Serpina3m, Serine protease inhibitor A3M in Rattus norvegicus [Q63556]

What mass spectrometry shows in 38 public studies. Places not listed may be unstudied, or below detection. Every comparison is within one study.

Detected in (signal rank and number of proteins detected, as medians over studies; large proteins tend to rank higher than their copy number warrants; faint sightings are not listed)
- blood plasma  #60 of 230 (3 studies, 41 to 73)
- cerebrospinal fluid  #210 of 730 (2 studies, 100 to 320)
- bronchoalveolar lavage fluid  #270 of 1100 (1 study)
- left atrium  #840 of 5600 (1 study)
- right atrium  #850 of 5700 (1 study)
- intestinal fluid  #340 of 480 (1 study)
- right ventricle  #1200 of 5300 (1 study)
- left ventricle  #1200 of 5400 (1 study)
- heart  #1200 of 4400 (5 studies, 660 to 1900)
- heart left ventricle  #1100 of 3400 (3 studies, 860 to 1300)
- urine  #930 of 1900 (1 study)
- skeletal muscle  #990 of 1700 (1 study)
- lung  #1900 of 5100 (3 studies, 1000 to 2000)
- submandibular gland  #1800 of 4700 (1 study)
- testis  #1400 of 2900 (2 studies, 1300 to 1600)
- liver  #1700 of 3900 (6 studies, 1400 to 2200)
- neurointermediate lobe of pituitary  #2400 of 7400 (2 studies, 1900 to 2900)
- kidney  #2000 of 5100 (5 studies, 1500 to 3900)
- cochlea  #1300 of 2000 (1 study)
- trigeminal ganglion  #3000 of 4800 (1 study)
- heart primordium  #4200 of 7200 (1 study)
- primitive heart tube  #4400 of 7100 (1 study)

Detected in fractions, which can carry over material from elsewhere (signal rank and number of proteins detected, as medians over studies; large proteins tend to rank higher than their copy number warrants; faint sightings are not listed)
- blood plasma, depleted of abundant proteins  #50 of 270 (3 studies, 42 to 160)
- urine, extracellular vesicles  #120 of 410 (1 study)
- liver, microsomes  #1500 of 5400 (1 study)

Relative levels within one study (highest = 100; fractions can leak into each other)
- heart 100, lung 47, skeletal muscle 43, testis 37, down to brain 7
- skeletal muscle 100, lung 58, kidney 25, testis 19

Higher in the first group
- left ventricular myocardium of adult male Sprague-Dawley rats; 4 h after 13.5 min ischemia-reperfusion vs early time point, without preconditioning: 6.9x (n=8)
- ventricular heart tissue of 3-week-old rats; Rbm20 knockout vs wild type: 2.2x (n=8)
- liver of rats; ZSF1 obese HFpEF vs WKY control: 1.9x (n=5)
- lung tissue of rats; 24 h after oleic acid vs before treatment: 1.5x (n=3)
- spinal cord of adult Sprague-Dawley rats; cryoapplication spinal cord injury site vs intact (15 h): 7.4x (n=2)

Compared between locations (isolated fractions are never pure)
- femoral bone tissue of rats; defect callus with scaffold vs contralateral bone, non-diabetic rats, 21 days: 1.5x higher (n=4)
- femoral bone tissue of rats; defect callus with scaffold vs contralateral bone, diabetic rats, 21 days: 1.7x higher (n=4)
- Rattus norvegicus; lung vs kidney: 2.2x higher (n=4)
- Rattus norvegicus; leg muscle vs kidney: 4.4x higher (n=4)